# Asxl2 (ASXL transcriptional regulator 2) in Rattus norvegicus

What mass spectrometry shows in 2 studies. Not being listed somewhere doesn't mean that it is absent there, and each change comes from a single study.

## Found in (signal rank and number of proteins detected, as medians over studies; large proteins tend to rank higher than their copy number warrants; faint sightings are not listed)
INS-1E cells — rank 5800 of 10000 (1 study)

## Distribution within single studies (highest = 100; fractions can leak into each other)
fractions of INS-1E cells: membranes 100, whole 37, nucleus 30, cytoplasm 6

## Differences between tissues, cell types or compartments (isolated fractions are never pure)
Rattus norvegicus INS-1E cells; membrane fraction vs total lysate: 2.2× higher (n=3)

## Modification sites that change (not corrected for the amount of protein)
S1109 phosphorylation (D3Z8N9): rat cardiac cells in an in vitro model of myocardial hypertrophy and fibrosis; myocardial hypertrophy and fibrosis model vs control: 1.6× lower (n=3)